**PF3D7_1335100 (Merozoite surface protein 7) in Plasmodium falciparum [Q8IDX8]**

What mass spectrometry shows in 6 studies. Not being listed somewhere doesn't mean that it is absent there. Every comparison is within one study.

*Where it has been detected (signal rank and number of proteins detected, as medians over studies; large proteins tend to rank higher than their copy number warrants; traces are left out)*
  cultured cells (Plasmodium falciparum with Homo sapiens) — rank 210 of 2500 (1 study)
  gametocytes — rank 280 of 4300 (1 study)
  cultured cells — rank 720 of 3800 (2 studies, 570 to 870)
  asexual blood stage (Plasmodium falciparum with Homo sapiens) — rank 940 of 5900 (1 study)

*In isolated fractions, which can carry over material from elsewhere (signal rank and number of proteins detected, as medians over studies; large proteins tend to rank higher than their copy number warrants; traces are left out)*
  gametocytes, 25-35% sucrose fraction — rank 68 of 1600 (1 study)
  gametocytes, 35-45% sucrose fraction — rank 130 of 1700 (1 study)
  gametocytes, 45-60% sucrose fraction — rank 150 of 1700 (1 study)

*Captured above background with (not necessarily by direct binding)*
  HA-tagged CyRPA pull-down vs untagged control, both DSP crosslinked, in anti-HA immunoprecipitates from saponin-lysed Plasmodium falciparum 3D7 schizonts grown in human erythrocytes: 11-fold (n=3)
  HA-tagged PfRh5 pull-down vs untagged control, both DSP crosslinked, in anti-HA immunoprecipitates from saponin-lysed Plasmodium falciparum 3D7 schizonts grown in human erythrocytes: 20-fold (n=3)